## Protein abundance in human MCF10A mammary epithelial cells, day 1 of a time course (rows 1–263 of 7364)

MCF10A is a non-transformed human mammary epithelial cell line widely used as a model of normal breast epithelium. These whole-cell lysates were collected on day 1 of a time course in a study of how oncogenic signalling alters cell growth while cells are held in G1, the arrest caused by CDK4/6 inhibitors used against ER-positive breast cancer.

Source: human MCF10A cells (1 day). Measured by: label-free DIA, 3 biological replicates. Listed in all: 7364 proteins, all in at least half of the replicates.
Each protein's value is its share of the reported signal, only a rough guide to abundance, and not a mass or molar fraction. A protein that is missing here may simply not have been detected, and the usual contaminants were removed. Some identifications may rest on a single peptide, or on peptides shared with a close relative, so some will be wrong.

{"rank": 1, "gene name": "ACTB", "description": "Actin, cytoplasmic 1", "amount (ppm)": 53000}
{"rank": 2, "gene name": "GAPDH", "description": "Glyceraldehyde-3-phosphate dehydrogenase", "amount (ppm)": 20000}
{"rank": 3, "gene name": "ANXA2", "description": "Annexin A2", "amount (ppm)": 16000}
{"rank": 4, "gene name": "ENO1", "description": "Alpha-enolase", "amount (ppm)": 15000}
{"rank": 5, "gene name": "EEF1A1", "description": "Elongation factor 1-alpha 1", "amount (ppm)": 15000}
{"rank": 6, "gene name": "PLEC", "description": "Plectin", "amount (ppm)": 15000}
{"rank": 7, "gene name": "HSPA8", "description": "Heat shock cognate 71 kDa protein", "amount (ppm)": 14000}
{"rank": 8, "gene name": "TUBB4B", "description": "Tubulin beta-4B chain", "amount (ppm)": 13000}
{"rank": 9, "gene name": "PKM", "description": "Pyruvate kinase PKM", "amount (ppm)": 12000}
{"rank": 10, "gene name": "AHNAK", "description": "Neuroblast differentiation-associated protein AHNAK", "amount (ppm)": 12000}
{"rank": 11, "gene name": "TUBA1A", "description": "Tubulin alpha-1A chain", "amount (ppm)": 12000}
{"rank": 12, "gene name": "HSP90AA1", "description": "Heat shock protein HSP 90-alpha", "amount (ppm)": 11000}
{"rank": 13, "gene name": "H4C1", "description": "Histone H4", "amount (ppm)": 8400}
{"rank": 14, "gene name": "EEF2", "description": "Elongation factor 2", "amount (ppm)": 7700}
{"rank": 15, "gene name": "HSP90AB1", "description": "Heat shock protein HSP 90-beta", "amount (ppm)": 7600}
{"rank": 16, "gene name": "H2BC11/H2BC17/H2BC3/…", "description": "Histone H2B type 1-J", "amount (ppm)": 6900}
{"rank": 17, "gene name": "FLNB", "description": "Filamin-B", "amount (ppm)": 6400}
{"rank": 18, "gene name": "LDHA", "description": "L-lactate dehydrogenase A chain", "amount (ppm)": 6300}
{"rank": 19, "gene name": "PFN1", "description": "Profilin-1", "amount (ppm)": 6300}
{"rank": 20, "gene name": "HSPD1", "description": "60 kDa heat shock protein, mitochondrial", "amount (ppm)": 5800}
{"rank": 21, "gene name": "FASN", "description": "Fatty acid synthase", "amount (ppm)": 5700}
{"rank": 22, "gene name": "NPM1", "description": "Nucleophosmin", "amount (ppm)": 5600}
{"rank": 23, "gene name": "S100A2", "description": "Protein S100-A2", "amount (ppm)": 5500}
{"rank": 24, "gene name": "YWHAZ", "description": "14-3-3 protein zeta/delta", "amount (ppm)": 5300}
{"rank": 25, "gene name": "FLNA", "description": "Filamin-A", "amount (ppm)": 5300}
{"rank": 26, "gene name": "MYH9", "description": "Myosin-9", "amount (ppm)": 5200}
{"rank": 27, "gene name": "ALDOA", "description": "Fructose-bisphosphate aldolase A", "amount (ppm)": 4800}
{"rank": 28, "gene name": "ATP5F1B", "description": "ATP synthase F(1) complex subunit beta, mitochondrial", "amount (ppm)": 4700}
{"rank": 29, "gene name": "HSPA5", "description": "Endoplasmic reticulum chaperone BiP", "amount (ppm)": 4400}
{"rank": 30, "gene name": "EIF4A1", "description": "Eukaryotic initiation factor 4A-I", "amount (ppm)": 4200}
{"rank": 31, "gene name": "PPIA", "description": "Peptidyl-prolyl cis-trans isomerase A", "amount (ppm)": 4200}
{"rank": 32, "gene name": "PRDX1", "description": "Peroxiredoxin-1", "amount (ppm)": 4100}
{"rank": 33, "gene name": "TKT", "description": "Transketolase", "amount (ppm)": 4000}
{"rank": 34, "gene name": "HSPA9", "description": "Stress-70 protein, mitochondrial", "amount (ppm)": 3900}
{"rank": 35, "gene name": "H2AX", "description": "Histone H2AX", "amount (ppm)": 3800}
{"rank": 36, "gene name": "KRT18", "description": "Keratin, type I cytoskeletal 18", "amount (ppm)": 3800}
{"rank": 37, "gene name": "NCL", "description": "Nucleolin", "amount (ppm)": 3700}
{"rank": 38, "gene name": "HSP90B1", "description": "Endoplasmin", "amount (ppm)": 3500}
{"rank": 39, "gene name": "ACTN1", "description": "Alpha-actinin-1", "amount (ppm)": 3400}
{"rank": 40, "gene name": "RPS27A", "description": "Ubiquitin-ribosomal protein eS31 fusion protein", "amount (ppm)": 3400}
{"rank": 41, "gene name": "ATP5F1A", "description": "ATP synthase F(1) complex subunit alpha, mitochondrial", "amount (ppm)": 3300}
{"rank": 42, "gene name": "NME1-NME2", "description": "Nucleoside diphosphate kinase", "amount (ppm)": 3200}
{"rank": 43, "gene name": "ENO2", "description": "Gamma-enolase", "amount (ppm)": 3100}
{"rank": 44, "gene name": "RPS3", "description": "Small ribosomal subunit protein uS3", "amount (ppm)": 3000}
{"rank": 45, "gene name": "LDHB", "description": "L-lactate dehydrogenase B chain", "amount (ppm)": 2900}
{"rank": 46, "gene name": "SLC3A2", "description": "Amino acid transporter heavy chain SLC3A2", "amount (ppm)": 2900}
{"rank": 47, "gene name": "CLTC", "description": "Clathrin heavy chain 1", "amount (ppm)": 2800}
{"rank": 48, "gene name": "HSPA1A/HSPA1B", "description": "Heat shock 70 kDa protein 1A", "amount (ppm)": 2800}
{"rank": 49, "gene name": "EIF5A", "description": "Eukaryotic translation initiation factor 5A-1", "amount (ppm)": 2700}
{"rank": 50, "gene name": "LMNA", "description": "Prelamin-A/C", "amount (ppm)": 2700}
{"rank": 51, "gene name": "DYNC1H1", "description": "Cytoplasmic dynein 1 heavy chain 1", "amount (ppm)": 2700}
{"rank": 52, "gene name": "S100A6", "description": "Protein S100-A6", "amount (ppm)": 2600}
{"rank": 53, "gene name": "CFL1", "description": "Cofilin-1", "amount (ppm)": 2600}
{"rank": 54, "gene name": "RPL4", "description": "Large ribosomal subunit protein uL4", "amount (ppm)": 2600}
{"rank": 55, "gene name": "PGK1", "description": "Phosphoglycerate kinase 1", "amount (ppm)": 2500}
{"rank": 56, "gene name": "HNRNPK", "description": "Heterogeneous nuclear ribonucleoprotein K", "amount (ppm)": 2500}
{"rank": 57, "gene name": "H2AC20/H2AC18", "description": "Histone H2A type 2-C", "amount (ppm)": 2500}
{"rank": 58, "gene name": "ANXA1", "description": "Annexin A1", "amount (ppm)": 2500}
{"rank": 59, "gene name": "TMSB10", "description": "Thymosin beta-10", "amount (ppm)": 2500}
{"rank": 60, "gene name": "HSPE1", "description": "10 kDa heat shock protein, mitochondrial", "amount (ppm)": 2400}
{"rank": 61, "gene name": "TAGLN2", "description": "Transgelin-2", "amount (ppm)": 2400}
{"rank": 62, "gene name": "RPLP2", "description": "Large ribosomal subunit protein P2", "amount (ppm)": 2400}
{"rank": 63, "gene name": "PDIA3", "description": "Protein disulfide-isomerase A3", "amount (ppm)": 2400}
{"rank": 64, "gene name": "HNRNPA2B1", "description": "Heterogeneous nuclear ribonucleoproteins A2/B1", "amount (ppm)": 2300}
{"rank": 65, "gene name": "PRDX6", "description": "Peroxiredoxin-6", "amount (ppm)": 2300}
{"rank": 66, "gene name": "PABPC1", "description": "Polyadenylate-binding protein 1", "amount (ppm)": 2300}
{"rank": 67, "gene name": "VCP", "description": "Transitional endoplasmic reticulum ATPase", "amount (ppm)": 2300}
{"rank": 68, "gene name": "ANXA5", "description": "Annexin A5", "amount (ppm)": 2200}
{"rank": 69, "gene name": "SERPINB5", "description": "Serpin B5", "amount (ppm)": 2100}
{"rank": 70, "gene name": "P4HB", "description": "Protein disulfide-isomerase", "amount (ppm)": 2100}
{"rank": 71, "gene name": "HNRNPA1", "description": "Heterogeneous nuclear ribonucleoprotein A1", "amount (ppm)": 2000}
{"rank": 72, "gene name": "CCT8", "description": "T-complex protein 1 subunit theta", "amount (ppm)": 2000}
{"rank": 73, "gene name": "RACK1", "description": "Small ribosomal subunit protein RACK1", "amount (ppm)": 2000}
{"rank": 74, "gene name": "RPL6", "description": "Large ribosomal subunit protein eL6", "amount (ppm)": 2000}
{"rank": 75, "gene name": "TUBB", "description": "Tubulin beta chain", "amount (ppm)": 2000}
{"rank": 76, "gene name": "GSTP1", "description": "Glutathione S-transferase P", "amount (ppm)": 2000}
{"rank": 77, "gene name": "S100A10", "description": "Protein S100-A10", "amount (ppm)": 2000}
{"rank": 78, "gene name": "RPSA", "description": "Small ribosomal subunit protein uS2", "amount (ppm)": 2000}
{"rank": 79, "gene name": "SLC25A6", "description": "ADP/ATP translocase 3", "amount (ppm)": 1900}
{"rank": 80, "gene name": "RPL7", "description": "Large ribosomal subunit protein uL30", "amount (ppm)": 1900}
{"rank": 81, "gene name": "CALM1/CALM2/CALM3", "description": "Calmodulin-1", "amount (ppm)": 1900}
{"rank": 82, "gene name": "EEF1G", "description": "Elongation factor 1-gamma", "amount (ppm)": 1900}
{"rank": 83, "gene name": "HNRNPU", "description": "Heterogeneous nuclear ribonucleoprotein U", "amount (ppm)": 1900}
{"rank": 84, "gene name": "PYGB", "description": "Glycogen phosphorylase, brain form", "amount (ppm)": 1900}
{"rank": 85, "gene name": "GPI", "description": "Glucose-6-phosphate isomerase", "amount (ppm)": 1900}
{"rank": 86, "gene name": "RPS4X", "description": "Small ribosomal subunit protein eS4, X isoform", "amount (ppm)": 1900}
{"rank": 87, "gene name": "RPS9", "description": "Small ribosomal subunit protein uS4", "amount (ppm)": 1800}
{"rank": 88, "gene name": "ACTN4", "description": "Alpha-actinin-4", "amount (ppm)": 1800}
{"rank": 89, "gene name": "RAN", "description": "GTP-binding nuclear protein Ran", "amount (ppm)": 1800}
{"rank": 90, "gene name": "RPS13", "description": "Small ribosomal subunit protein uS15", "amount (ppm)": 1800}
{"rank": 91, "gene name": "LGALS1", "description": "Galectin-1", "amount (ppm)": 1800}
{"rank": 92, "gene name": "VIM", "description": "Vimentin", "amount (ppm)": 1800}
{"rank": 93, "gene name": "HNRNPC", "description": "Heterogeneous nuclear ribonucleoproteins C1/C2", "amount (ppm)": 1700}
{"rank": 94, "gene name": "UBA1", "description": "Ubiquitin-like modifier-activating enzyme 1", "amount (ppm)": 1700}
{"rank": 95, "gene name": "CCT3", "description": "T-complex protein 1 subunit gamma", "amount (ppm)": 1700}
{"rank": 96, "gene name": "CCT2", "description": "T-complex protein 1 subunit beta", "amount (ppm)": 1700}
{"rank": 97, "gene name": "RDX", "description": "Radixin", "amount (ppm)": 1700}
{"rank": 98, "gene name": "CANX", "description": "Calnexin", "amount (ppm)": 1700}
{"rank": 99, "gene name": "RPS16", "description": "Small ribosomal subunit protein uS9", "amount (ppm)": 1600}
{"rank": 100, "gene name": "RPS18", "description": "Small ribosomal subunit protein uS13", "amount (ppm)": 1600}
{"rank": 101, "gene name": "TPM4", "description": "Tropomyosin alpha-4 chain", "amount (ppm)": 1600}
{"rank": 102, "gene name": "TPI1", "description": "Triosephosphate isomerase", "amount (ppm)": 1600}
{"rank": 103, "gene name": "HNRNPM", "description": "Heterogeneous nuclear ribonucleoprotein M", "amount (ppm)": 1600}
{"rank": 104, "gene name": "CALR", "description": "Calreticulin", "amount (ppm)": 1500}
{"rank": 105, "gene name": "RPS8", "description": "Small ribosomal subunit protein eS8", "amount (ppm)": 1500}
{"rank": 106, "gene name": "RPL7A", "description": "Large ribosomal subunit protein eL8", "amount (ppm)": 1500}
{"rank": 107, "gene name": "CCT6A", "description": "T-complex protein 1 subunit zeta", "amount (ppm)": 1500}
{"rank": 108, "gene name": "KRT7", "description": "Keratin, type II cytoskeletal 7", "amount (ppm)": 1500}
{"rank": 109, "gene name": "RPLP0", "description": "Large ribosomal subunit protein uL10", "amount (ppm)": 1500}
{"rank": 110, "gene name": "RPL13", "description": "Large ribosomal subunit protein eL13", "amount (ppm)": 1500}
{"rank": 111, "gene name": "PPIB", "description": "Peptidyl-prolyl cis-trans isomerase B", "amount (ppm)": 1500}
{"rank": 112, "gene name": "IQGAP1", "description": "Ras GTPase-activating-like protein IQGAP1", "amount (ppm)": 1400}
{"rank": 113, "gene name": "YWHAE", "description": "14-3-3 protein epsilon", "amount (ppm)": 1400}
{"rank": 114, "gene name": "HSPA4", "description": "Heat shock 70 kDa protein 4", "amount (ppm)": 1400}
{"rank": 115, "gene name": "RPS2", "description": "Small ribosomal subunit protein uS5", "amount (ppm)": 1400}
{"rank": 116, "gene name": "VDAC1", "description": "Non-selective voltage-gated ion channel VDAC1", "amount (ppm)": 1400}
{"rank": 117, "gene name": "ACLY", "description": "ATP-citrate synthase", "amount (ppm)": 1400}
{"rank": 118, "gene name": "CCT4", "description": "T-complex protein 1 subunit delta", "amount (ppm)": 1400}
{"rank": 119, "gene name": "RPL3", "description": "Large ribosomal subunit protein uL3", "amount (ppm)": 1400}
{"rank": 120, "gene name": "SFN", "description": "14-3-3 protein sigma", "amount (ppm)": 1400}
{"rank": 121, "gene name": "PTMA", "description": "Prothymosin alpha", "amount (ppm)": 1400}
{"rank": 122, "gene name": "ANPEP", "description": "Aminopeptidase N", "amount (ppm)": 1300}
{"rank": 123, "gene name": "TXN", "description": "Thioredoxin", "amount (ppm)": 1300}
{"rank": 124, "gene name": "TCP1", "description": "T-complex protein 1 subunit alpha", "amount (ppm)": 1300}
{"rank": 125, "gene name": "RPS7", "description": "Small ribosomal subunit protein eS7", "amount (ppm)": 1300}
{"rank": 126, "gene name": "SND1", "description": "Staphylococcal nuclease domain-containing protein 1", "amount (ppm)": 1300}
{"rank": 127, "gene name": "RPS3A", "description": "Small ribosomal subunit protein eS1", "amount (ppm)": 1300}
{"rank": 128, "gene name": "H3C15", "description": "Histone H3.2", "amount (ppm)": 1300}
{"rank": 129, "gene name": "RPL23A", "description": "60S ribosomal protein L23a", "amount (ppm)": 1300}
{"rank": 130, "gene name": "XRCC6", "description": "X-ray repair cross-complementing protein 6", "amount (ppm)": 1300}
{"rank": 131, "gene name": "DHX9", "description": "ATP-dependent RNA helicase A", "amount (ppm)": 1300}
{"rank": 132, "gene name": "MDH2", "description": "Malate dehydrogenase, mitochondrial", "amount (ppm)": 1300}
{"rank": 133, "gene name": "CCT7", "description": "T-complex protein 1 subunit eta", "amount (ppm)": 1300}
{"rank": 134, "gene name": "RPS25", "description": "Small ribosomal subunit protein eS25", "amount (ppm)": 1300}
{"rank": 135, "gene name": "PGAM1", "description": "Phosphoglycerate mutase 1", "amount (ppm)": 1300}
{"rank": 136, "gene name": "RPL27", "description": "Large ribosomal subunit protein eL27", "amount (ppm)": 1300}
{"rank": 137, "gene name": "S100A14", "description": "Protein S100-A14", "amount (ppm)": 1300}
{"rank": 138, "gene name": "RPS15A", "description": "Small ribosomal subunit protein uS8", "amount (ppm)": 1300}
{"rank": 139, "gene name": "CCT5", "description": "T-complex protein 1 subunit epsilon", "amount (ppm)": 1200}
{"rank": 140, "gene name": "HSPB1", "description": "Heat shock protein beta-1", "amount (ppm)": 1200}
{"rank": 141, "gene name": "PRKDC", "description": "DNA-dependent protein kinase catalytic subunit", "amount (ppm)": 1200}
{"rank": 142, "gene name": "H1-2", "description": "Histone H1.2", "amount (ppm)": 1200}
{"rank": 143, "gene name": "PTBP1", "description": "Polypyrimidine tract-binding protein 1", "amount (ppm)": 1200}
{"rank": 144, "gene name": "GDI2", "description": "Rab GDP dissociation inhibitor beta", "amount (ppm)": 1200}
{"rank": 145, "gene name": "TUBB3", "description": "Tubulin beta-3 chain", "amount (ppm)": 1200}
{"rank": 146, "gene name": "FSCN1", "description": "Fascin", "amount (ppm)": 1200}
{"rank": 147, "gene name": "RPL18", "description": "Large ribosomal subunit protein eL18", "amount (ppm)": 1200}
{"rank": 148, "gene name": "CLIC1", "description": "Chloride intracellular channel protein 1", "amount (ppm)": 1200}
{"rank": 149, "gene name": "MIF", "description": "Macrophage migration inhibitory factor", "amount (ppm)": 1100}
{"rank": 150, "gene name": "TARS1", "description": "Threonine--tRNA ligase 1, cytoplasmic", "amount (ppm)": 1100}
{"rank": 151, "gene name": "S100A11", "description": "Protein S100-A11", "amount (ppm)": 1100}
{"rank": 152, "gene name": "POTEI", "description": "POTE ankyrin domain family member I", "amount (ppm)": 1100}
{"rank": 153, "gene name": "ARF3", "description": "ADP-ribosylation factor 3", "amount (ppm)": 1100}
{"rank": 154, "gene name": "RPS10-NUDT3", "description": "RPS10-NUDT3 readthrough", "amount (ppm)": 1100}
{"rank": 155, "gene name": "RPL12", "description": "Large ribosomal subunit protein uL11", "amount (ppm)": 1100}
{"rank": 156, "gene name": "EPPK1", "description": "Epiplakin", "amount (ppm)": 1100}
{"rank": 157, "gene name": "PRDX4", "description": "Peroxiredoxin-4", "amount (ppm)": 1100}
{"rank": 158, "gene name": "AHCY", "description": "Adenosylhomocysteinase", "amount (ppm)": 1100}
{"rank": 159, "gene name": "EIF3A", "description": "Eukaryotic translation initiation factor 3 subunit A", "amount (ppm)": 1100}
{"rank": 160, "gene name": "RPS19", "description": "Small ribosomal subunit protein eS19", "amount (ppm)": 1100}
{"rank": 161, "gene name": "RPS14", "description": "Small ribosomal subunit protein uS11", "amount (ppm)": 1100}
{"rank": 162, "gene name": "PFKP", "description": "ATP-dependent 6-phosphofructokinase, platelet type", "amount (ppm)": 1100}
{"rank": 163, "gene name": "EPRS1", "description": "Bifunctional glutamate/proline--tRNA ligase", "amount (ppm)": 1100}
{"rank": 164, "gene name": "TUBB6", "description": "Tubulin beta-6 chain", "amount (ppm)": 1100}
{"rank": 165, "gene name": "RPL10A", "description": "Large ribosomal subunit protein uL1", "amount (ppm)": 1100}
{"rank": 166, "gene name": "DDX21", "description": "Nucleolar RNA helicase 2", "amount (ppm)": 1100}
{"rank": 167, "gene name": "EEF1D", "description": "Elongation factor 1-delta", "amount (ppm)": 1100}
{"rank": 168, "gene name": "DDX3X", "description": "ATP-dependent RNA helicase DDX3X", "amount (ppm)": 1000}
{"rank": 169, "gene name": "RPS6", "description": "Small ribosomal subunit protein eS6", "amount (ppm)": 1000}
{"rank": 170, "gene name": "TLN1", "description": "Talin-1", "amount (ppm)": 1000}
{"rank": 171, "gene name": "GANAB", "description": "Neutral alpha-glucosidase AB", "amount (ppm)": 1000}
{"rank": 172, "gene name": "YBX1", "description": "Y-box-binding protein 1", "amount (ppm)": 1000}
{"rank": 173, "gene name": "SPTAN1", "description": "Spectrin alpha chain, non-erythrocytic 1", "amount (ppm)": 1000}
{"rank": 174, "gene name": "RPL13A", "description": "Large ribosomal subunit protein uL13", "amount (ppm)": 1000}
{"rank": 175, "gene name": "STIP1", "description": "Stress-induced-phosphoprotein 1", "amount (ppm)": 1000}
{"rank": 176, "gene name": "DDX39B", "description": "Spliceosome RNA helicase DDX39B", "amount (ppm)": 1000}
{"rank": 177, "gene name": "RPL9", "description": "Large ribosomal subunit protein uL6", "amount (ppm)": 990}
{"rank": 178, "gene name": "XRCC5", "description": "X-ray repair cross-complementing protein 5", "amount (ppm)": 990}
{"rank": 179, "gene name": "RPL27A", "description": "Large ribosomal subunit protein uL15", "amount (ppm)": 990}
{"rank": 180, "gene name": "DDX5", "description": "Probable ATP-dependent RNA helicase DDX5", "amount (ppm)": 980}
{"rank": 181, "gene name": "PLS3", "description": "Plastin-3", "amount (ppm)": 980}
{"rank": 182, "gene name": "LRPPRC", "description": "Leucine-rich PPR motif-containing protein, mitochondrial", "amount (ppm)": 970}
{"rank": 183, "gene name": "KRT8", "description": "Keratin, type II cytoskeletal 8", "amount (ppm)": 970}
{"rank": 184, "gene name": "TPM3", "description": "Tropomyosin alpha-3 chain", "amount (ppm)": 950}
{"rank": 185, "gene name": "MYL6", "description": "Myosin light polypeptide 6", "amount (ppm)": 940}
{"rank": 186, "gene name": "DSP", "description": "Desmoplakin", "amount (ppm)": 930}
{"rank": 187, "gene name": "RPL26L1", "description": "Ribosomal protein uL24-like", "amount (ppm)": 900}
{"rank": 188, "gene name": "RPN1", "description": "Dolichyl-diphosphooligosaccharide--protein glycosyltransferase subunit 1", "amount (ppm)": 900}
{"rank": 189, "gene name": "VCL", "description": "Vinculin", "amount (ppm)": 890}
{"rank": 190, "gene name": "EEF1B2", "description": "Elongation factor 1-beta", "amount (ppm)": 890}
{"rank": 191, "gene name": "KPNB1", "description": "Importin subunit beta-1", "amount (ppm)": 890}
{"rank": 192, "gene name": "EIF4G1", "description": "Eukaryotic translation initiation factor 4 gamma 1", "amount (ppm)": 890}
{"rank": 193, "gene name": "G3BP1", "description": "Ras GTPase-activating protein-binding protein 1", "amount (ppm)": 880}
{"rank": 194, "gene name": "RPL15", "description": "Large ribosomal subunit protein eL15", "amount (ppm)": 880}
{"rank": 195, "gene name": "GCN1", "description": "Stalled ribosome sensor GCN1", "amount (ppm)": 880}
{"rank": 196, "gene name": "S100A16", "description": "Protein S100-A16", "amount (ppm)": 870}
{"rank": 197, "gene name": "SYNCRIP", "description": "Heterogeneous nuclear ribonucleoprotein Q", "amount (ppm)": 870}
{"rank": 198, "gene name": "SFPQ", "description": "Splicing factor, proline- and glutamine-rich", "amount (ppm)": 870}
{"rank": 199, "gene name": "FKBP4", "description": "Peptidyl-prolyl cis-trans isomerase FKBP4", "amount (ppm)": 860}
{"rank": 200, "gene name": "RPL10", "description": "Large ribosomal subunit protein uL16", "amount (ppm)": 840}
{"rank": 201, "gene name": "MSN", "description": "Moesin", "amount (ppm)": 830}
{"rank": 202, "gene name": "RPL17", "description": "Large ribosomal subunit protein uL22", "amount (ppm)": 830}
{"rank": 203, "gene name": "RPL8", "description": "Large ribosomal subunit protein uL2", "amount (ppm)": 830}
{"rank": 204, "gene name": "PHB1", "description": "Prohibitin 1", "amount (ppm)": 820}
{"rank": 205, "gene name": "HSPH1", "description": "Heat shock protein 105 kDa", "amount (ppm)": 820}
{"rank": 206, "gene name": "ATIC", "description": "Bifunctional purine biosynthesis protein ATIC", "amount (ppm)": 810}
{"rank": 207, "gene name": "RPL5", "description": "Large ribosomal subunit protein uL18", "amount (ppm)": 790}
{"rank": 208, "gene name": "COPA", "description": "Coatomer subunit alpha", "amount (ppm)": 790}
{"rank": 209, "gene name": "CS", "description": "Citrate synthase, mitochondrial", "amount (ppm)": 790}
{"rank": 210, "gene name": "PRDX2", "description": "Peroxiredoxin-2", "amount (ppm)": 780}
{"rank": 211, "gene name": "PHB2", "description": "Prohibitin-2", "amount (ppm)": 780}
{"rank": 212, "gene name": "G6PD", "description": "Glucose-6-phosphate 1-dehydrogenase", "amount (ppm)": 780}
{"rank": 213, "gene name": "GART", "description": "Trifunctional purine biosynthetic protein adenosine-3", "amount (ppm)": 780}
{"rank": 214, "gene name": "PCBP2", "description": "Poly(rC)-binding protein 2", "amount (ppm)": 770}
{"rank": 215, "gene name": "SPTBN1", "description": "Spectrin beta chain, non-erythrocytic 1", "amount (ppm)": 770}
{"rank": 216, "gene name": "RPL11", "description": "Large ribosomal subunit protein uL5", "amount (ppm)": 770}
{"rank": 217, "gene name": "PDIA4", "description": "Protein disulfide-isomerase A4", "amount (ppm)": 760}
{"rank": 218, "gene name": "HNRNPH1", "description": "Heterogeneous nuclear ribonucleoprotein H", "amount (ppm)": 760}
{"rank": 219, "gene name": "RPL24", "description": "Large ribosomal subunit protein eL24", "amount (ppm)": 760}
{"rank": 220, "gene name": "RPLP1", "description": "Large ribosomal subunit protein P1", "amount (ppm)": 750}
{"rank": 221, "gene name": "LASP1", "description": "LIM and SH3 domain protein 1", "amount (ppm)": 750}
{"rank": 222, "gene name": "ILF3", "description": "Interleukin enhancer-binding factor 3", "amount (ppm)": 750}
{"rank": 223, "gene name": "RPL31", "description": "Large ribosomal subunit protein eL31", "amount (ppm)": 750}
{"rank": 224, "gene name": "IARS1", "description": "Isoleucine--tRNA ligase, cytoplasmic", "amount (ppm)": 750}
{"rank": 225, "gene name": "SHMT2", "description": "Serine hydroxymethyltransferase, mitochondrial", "amount (ppm)": 740}
{"rank": 226, "gene name": "VDAC2", "description": "Non-selective voltage-gated ion channel VDAC2", "amount (ppm)": 740}
{"rank": 227, "gene name": "ITGB4", "description": "Integrin beta-4", "amount (ppm)": 740}
{"rank": 228, "gene name": "RTN4", "description": "Reticulon-4", "amount (ppm)": 740}
{"rank": 229, "gene name": "PA2G4", "description": "Proliferation-associated protein 2G4", "amount (ppm)": 740}
{"rank": 230, "gene name": "HNRNPAB", "description": "Heterogeneous nuclear ribonucleoprotein A/B", "amount (ppm)": 730}
{"rank": 231, "gene name": "H1-5", "description": "Histone H1.5", "amount (ppm)": 720}
{"rank": 232, "gene name": "SUB1", "description": "Activated RNA polymerase II transcriptional coactivator p15", "amount (ppm)": 720}
{"rank": 233, "gene name": "RPL23", "description": "Large ribosomal subunit protein uL14", "amount (ppm)": 720}
{"rank": 234, "gene name": "MAP4", "description": "Microtubule-associated protein", "amount (ppm)": 710}
{"rank": 235, "gene name": "HK1", "description": "Hexokinase-1", "amount (ppm)": 710}
{"rank": 236, "gene name": "C1QBP", "description": "Complement component 1 Q subcomponent-binding protein, mitochondrial", "amount (ppm)": 710}
{"rank": 237, "gene name": "TUBB8", "description": "Tubulin beta-8 chain", "amount (ppm)": 700}
{"rank": 238, "gene name": "RARS1", "description": "Arginine--tRNA ligase, cytoplasmic", "amount (ppm)": 700}
{"rank": 239, "gene name": "HADHA", "description": "Trifunctional enzyme subunit alpha, mitochondrial", "amount (ppm)": 700}
{"rank": 240, "gene name": "PARP1", "description": "Poly [ADP-ribose] polymerase 1", "amount (ppm)": 700}
{"rank": 241, "gene name": "WDR1", "description": "WD repeat-containing protein 1", "amount (ppm)": 700}
{"rank": 242, "gene name": "LRBA", "description": "Lipopolysaccharide-responsive and beige-like anchor protein", "amount (ppm)": 700}
{"rank": 243, "gene name": "PGD", "description": "6-phosphogluconate dehydrogenase, decarboxylating", "amount (ppm)": 690}
{"rank": 244, "gene name": "MYO1B", "description": "Unconventional myosin-Ib", "amount (ppm)": 690}
{"rank": 245, "gene name": "MTHFD1", "description": "C-1-tetrahydrofolate synthase, cytoplasmic", "amount (ppm)": 690}
{"rank": 246, "gene name": "ANXA3", "description": "Annexin A3", "amount (ppm)": 690}
{"rank": 247, "gene name": "CAD", "description": "Multifunctional protein CAD", "amount (ppm)": 690}
{"rank": 248, "gene name": "SET", "description": "Protein SET", "amount (ppm)": 690}
{"rank": 249, "gene name": "MYOF", "description": "Myoferlin", "amount (ppm)": 680}
{"rank": 250, "gene name": "PSMD2", "description": "26S proteasome non-ATPase regulatory subunit 2", "amount (ppm)": 680}
{"rank": 251, "gene name": "SLC25A5", "description": "ADP/ATP translocase 2", "amount (ppm)": 680}
{"rank": 252, "gene name": "PDIA6", "description": "Protein disulfide-isomerase A6", "amount (ppm)": 680}
{"rank": 253, "gene name": "IPO5", "description": "Importin-5", "amount (ppm)": 670}
{"rank": 254, "gene name": "MYL12B/MYL12A", "description": "Myosin regulatory light chain 12B", "amount (ppm)": 660}
{"rank": 255, "gene name": "CAP1", "description": "Adenylyl cyclase-associated protein 1", "amount (ppm)": 660}
{"rank": 256, "gene name": "RPL14", "description": "Large ribosomal subunit protein eL14", "amount (ppm)": 650}
{"rank": 257, "gene name": "FH", "description": "Fumarate hydratase, mitochondrial", "amount (ppm)": 640}
{"rank": 258, "gene name": "HDLBP", "description": "High density lipoprotein binding protein (Vigilin), isoform CRA_a", "amount (ppm)": 640}
{"rank": 259, "gene name": "RPS17", "description": "Small ribosomal subunit protein eS17", "amount (ppm)": 640}
{"rank": 260, "gene name": "RPL38", "description": "Large ribosomal subunit protein eL38", "amount (ppm)": 630}
{"rank": 261, "gene name": "CSE1L", "description": "Exportin-2", "amount (ppm)": 630}
{"rank": 262, "gene name": "PNP", "description": "Purine nucleoside phosphorylase", "amount (ppm)": 630}
{"rank": 263, "gene name": "NONO", "description": "Non-POU domain-containing octamer-binding protein", "amount (ppm)": 620}

Cytoskeletal proteins (ACTB, tubulins, plectin, filamins), glycolytic enzymes (GAPDH, ENO1, PKM, LDHA, ALDOA) and chaperones (HSPA8, HSP90) lead the list, as expected for a cultured epithelial line. The epithelial keratin KRT18 and the basal-type marker S100A2 are both among the more abundant proteins.